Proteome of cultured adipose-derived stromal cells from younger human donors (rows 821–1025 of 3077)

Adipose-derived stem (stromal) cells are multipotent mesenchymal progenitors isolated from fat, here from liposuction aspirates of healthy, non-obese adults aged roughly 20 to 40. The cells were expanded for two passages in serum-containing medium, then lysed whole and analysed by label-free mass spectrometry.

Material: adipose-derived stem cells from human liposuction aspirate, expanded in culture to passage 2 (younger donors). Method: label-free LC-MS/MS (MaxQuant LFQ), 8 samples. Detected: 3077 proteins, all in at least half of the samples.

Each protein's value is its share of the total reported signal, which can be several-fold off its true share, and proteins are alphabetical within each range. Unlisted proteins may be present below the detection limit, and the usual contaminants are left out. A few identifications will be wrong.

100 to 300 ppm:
ABCE1; ACAA2; ACBD3; ACO2; ACSL4; ACTL6A; ADGRE5; AKR1A1; AKR1B1; ANP32B; ANXA7; AP2M1; ARL8B; ATIC; ATP2A2; ATP6V1E1.
BCAT1; BUB3; CACYBP; CCN1; CD276; CD47; CHPF; CNN1; CNP; CNPY2; COL12A1; COMT; COX5B; COX6A1; CPNE3; CPSF6.
CSNK2B; CSPG4; CTSA; CTTN; CWF19L1; DAB2; DBNL; DDAH1; DDX6; DEK; DLST; DNAJB11; DR1; DYNC1I2; DYNLRB1; EEA1.
EIF3D; EIF3G; EIF5; ENAH; EPB41L3; EPS8; ERLIN2; ERO1A; ETF1; EZR; FAM3C; FARSA; FARSB; FKBP3; FKBP4; FKBP9.
FUBP3; G3BP2; GALNT2; GAR1; GART; GBE1; GCC2; GCN1; GNG12; GOLPH3; GORASP2; GPD2; GPX8; GYS1; HADH; HARS1.
HMGA1; HMGB2; HNRNPH2; IARS1; IDH1; IDH2; IFITM3; IGF2R; IGFBP7; IMMT; INF2; IRF2BP2; KARS1; KPNA4; KTN1; LAMC1.
LAMTOR5; LPP; LRPAP1; M6PR; MAPK1; MBNL1; METAP1; MMP14; MTAP; MTX2; MYO5A; NAGK; NAMPT; NANS; NDUFA10; NDUFA4.
NDUFA5; NDUFS1; NEDD8; NME1; NMT1; NPEPPS; NQO1; NSUN2; NUCB1; NUCB2; NUP62; NUP93; OLA1; OPA1; OTUB1; OXCT1.
PABPC4; PABPN1/BCL2L2; PARP1; PDCD6; PELO; PGM1; PGM3; PNP; PODXL; POFUT1; POSTN; PPP1R18; PRDX2; PRPF8; PRRC1; PSAT1.
PSMB3; PSMB5; PSMB7; PSMC1; PSMC2; PSMD3; PSMD4; PSPC1; RAB10; RARS1; RBM8A; RER1; RHOG; RPL36AL; S100A16; SAE1.
SAFB; SARS1; SDHB; SF3B1; SF3B4; SH3GLB1; SLC7A1; SMS; SNX3; SNX9; SRRM2; STX12; SUPT16H; TAF15; TARS1; TAX1BP3.
TIAL1; TMEM119; TMEM263; TMPO; TNS1; TOM1; TOMM20; TOMM22; TOMM40; TOMM70; TPP1; TPR; TRA2A; TTN; TUBA4A; UBAP2L.
UBE2V2; UFL1; UGP2; UPF1; USP5; VAPA; VARS1; VASP; VBP1; VPS26A; VPS29; VPS35; XPO1.